# ybhL (Inner membrane protein YbhL) in Escherichia coli

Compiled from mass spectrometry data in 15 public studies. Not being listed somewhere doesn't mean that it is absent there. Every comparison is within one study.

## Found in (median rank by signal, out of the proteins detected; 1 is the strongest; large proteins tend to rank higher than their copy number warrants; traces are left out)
- cultured cells (Escherichia coli with Escherichia phage hildybeyeler)  #990 of 2400 (1 study)
- cultured cells  #980 of 2100 (12 studies, middle half 870 to 1100)
- biofilm  #1800 of 2500 (1 study)

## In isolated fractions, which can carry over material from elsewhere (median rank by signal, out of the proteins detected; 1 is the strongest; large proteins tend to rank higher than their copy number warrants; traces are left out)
- cultured cells, insoluble fraction  #550 of 1900 (1 study)

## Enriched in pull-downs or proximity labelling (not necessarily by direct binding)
- anti-FLAG pull-downs of peptidisc-reconstituted membrane proteome from Escherichia coli K-12 cells | PpiD-SPA pull-down vs control pull-down | 5.4-fold (n=6)